== IFT46 Intraflagellar transport protein 46 in Chlamydomonas reinhardtii ==

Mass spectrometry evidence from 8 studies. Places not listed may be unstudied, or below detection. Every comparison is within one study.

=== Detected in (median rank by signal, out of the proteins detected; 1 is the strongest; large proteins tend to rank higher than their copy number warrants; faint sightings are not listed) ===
  cultured cells — rank 1800 of 3500 (6 studies, 1300 to 3100)

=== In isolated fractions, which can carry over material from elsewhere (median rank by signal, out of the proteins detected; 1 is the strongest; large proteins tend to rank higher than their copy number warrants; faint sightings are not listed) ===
  flagella, membrane and matrix — rank 67 of 560 (1 study)
  cilia — rank 260 of 940 (1 study)

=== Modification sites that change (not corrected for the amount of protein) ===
  S62 phosphorylation (A2T2X4): Chlamydomonas reinhardtii cells grown photoautotrophically in TP medium (strains CC-124, CC-125 and CC-4375 IFT46::YFP) | high light for 24 h vs normal light | 2.2x higher (n=12)